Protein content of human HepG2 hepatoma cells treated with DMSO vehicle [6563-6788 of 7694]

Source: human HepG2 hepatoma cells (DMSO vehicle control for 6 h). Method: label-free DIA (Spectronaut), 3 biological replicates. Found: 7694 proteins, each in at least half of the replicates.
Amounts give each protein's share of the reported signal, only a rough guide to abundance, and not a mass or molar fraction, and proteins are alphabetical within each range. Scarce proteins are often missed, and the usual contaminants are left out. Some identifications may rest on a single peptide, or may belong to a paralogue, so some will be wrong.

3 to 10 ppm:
• ABL1
• ACSM2A
• ADNP2
• AGO3
• ANGEL2
• ANKRD11
• AP1AR
• ARHGAP21
• ARHGAP26
• ARNT
• ASNSD1
• ATG2B
• ATXN7L3
• AXIN1
• B4GALT5
• BCL2L13
• C1QTNF3
• CABLES1
• CAVIN1
• CAVIN2
• CCDC106
• CCDC167
• CDC6
• CEBPD
• CENPT
• CHD9
• CLDND1
• CLK2
• CSMD3
• CTTNBP2NL
• DAGLA
• DMAC2
• DMXL1
• DNAJC5
• DXO
• ENGASE
• ESCO2
• FADD
• FAM117A
• FAM76B
• FBXL6
• FBXO31
• FGFRL1
• FHIT
• FPGT
• FRMD8
• FYTTD1
• GBP2
• GLRX2
• GNA12
• GOLT1A
• GZF1
• HOOK2
• HPR
• HPS3
• HPS5
• HSCB
• HUS1
• IFNGR1
• ILRUN
• ISCA2
• JMJD7
• KAT14
• KAT5
• KCTD10
• KCTD14
• KIF7
• KLF3
• KLHL36
• LATS1
• LDB1
• LIN37
• LPIN3
• MARK3
• MATN3
• MCM8
• MEST
• MGAT4B
• Mgu
• MNX1
• MPZL2
• MTSS1
• MZT2A
• NDST1
• NDUFAF8
• NEMP1
• NFIL3
• OFD1
• ORC1
• OTUD5
• PAQR7
• PBLD
• PCGF5
• PHKA1
• PI4KB
• PIEZO1
• PIK3CA
• PKN3
• POLR2I
• PPM1L
• PPP1R13B
• PPP3CC
• PSMC3IP
• PUSL1
• RAB3B
• RABL2A/RABL2B
• RAP2A
• RARRES2
• RBM41
• RELB
• RFWD3
• RGP1
• RNF34
• SARAF
• SCARF2
• SEMA7A
• SEPSECS
• SIL1
• SIPA1L3
• SIRT6
• SLC19A2
• SLC20A1
• SLC23A2
• SLC25A17
• SLC25A30
• SLC25A40
• SLC30A5
• SLC35B4
• SLC5A3
• SLC5A9
• SNX11
• SPAG5
• SPPL2B
• SUFU
• TADA2B
• TBC1D10A
• TBX3
• TRAF4
• TRIM21
• TRIM41
• TRIM65
• TTC33
• TTF2
• TTPAL
• TUT1
• UBE2J1
• UBL7
• UBXN8
• UQCC4
• USH2A
• USP25
• USP30
• UVSSA
• VEZF1
• WDFY2
• YIPF2
• ZBTB2
• ZBTB21
• ZBTB38
• ZBTB40
• ZC3H3
• ZCRB1
• ZFAND1
• ZFP64
• ZMIZ1
• ZNF629
• ZNF644
• ZNF652
• ZNF771
• ZSCAN25

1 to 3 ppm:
• ABCC3
• ALG3
• AMDHD1
• AZGP1
• BNIP2
• BRK1
• C3orf33
• CENPE
• CEP78
• CIAO3
• CMYA5
• CRTC3
• DENND11
• DENND5B
• DESI2
• DOCK6
• DTL
• DUSP22
• FBXO17
• IFT140
• KBTBD2
• KIAA0930
• KLHL11
• KMT2B
• LCOR
• LETM2
• MAD2L1BP
• MAP3K20
• MBTD1
• MKNK1
• MT-CO3
• NBR1
• NDFIP2
• PDRG1
• PLEKHA1
• PPM1D
• PRAG1
• PRR14
• QSER1
• RAD17
• RALGAPA2
• RPGRIP1L
• SDHAF1
• SHKBP1
• SNAPC4
• SPC24
• SUPT7L
• TOR2A
• TRNAU1AP
• TSC22D4
• TTF1
• UBOX5
• VHL
• ZNF280C
• ZNF320
• ZNF581